## SLC10A1, Hepatic sodium/bile acid cotransporter in Homo sapiens [Q14973]

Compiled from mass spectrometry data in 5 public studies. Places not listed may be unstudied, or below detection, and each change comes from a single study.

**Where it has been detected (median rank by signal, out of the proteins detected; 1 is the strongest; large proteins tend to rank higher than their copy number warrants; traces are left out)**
• hepatocytes; no. 2400 of 4500 (1 study)
• liver spheroids; no. 3700 of 5900 (1 study)
• liver; no. 4100 of 7000 (3 studies, 3600 to 4300)